CBX8 (Chromo domain-containing protein), Gallus gallus

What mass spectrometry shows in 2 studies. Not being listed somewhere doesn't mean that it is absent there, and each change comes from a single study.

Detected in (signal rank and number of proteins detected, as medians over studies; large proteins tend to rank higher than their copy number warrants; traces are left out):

- bursa of Fabricius (Gallus gallus with Reticuloendotheliosis virus) | no. 3100 of 5600 (1 study)
- chondrogenic micromass culture | no. 3600 of 5900 (1 study)

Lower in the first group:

- day 15 vs day 1 of chondrogenic culture — chondrogenic micromass cultures from chicken embryonic limb bud chondroprogenitor cells — 1.8x (n=3)
- day 6 vs day 1 of chondrogenic culture — chondrogenic micromass cultures from chicken embryonic limb bud chondroprogenitor cells — 3.9x (n=3)